**Csl4 – Csl4 in Drosophila melanogaster**

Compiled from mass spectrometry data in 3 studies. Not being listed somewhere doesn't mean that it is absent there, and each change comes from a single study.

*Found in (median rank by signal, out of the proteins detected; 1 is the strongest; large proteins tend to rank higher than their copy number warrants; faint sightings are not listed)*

  larva | #2300 of 5000 (1 study)
  prepupa | #3900 of 6900 (1 study)

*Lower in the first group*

  P. entomophila infection (16 h) vs uninfected [dissected guts of adult female Drosophila melanogaster]: 1.6x (n=5)

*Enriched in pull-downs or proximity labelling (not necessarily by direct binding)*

  catalytic-dead FLAG-HA-dSetDB1 pull-down vs control pull-down [anti-FLAG pull-downs from nuclear extracts of Drosophila melanogaster early embryos]: 2x (n=3)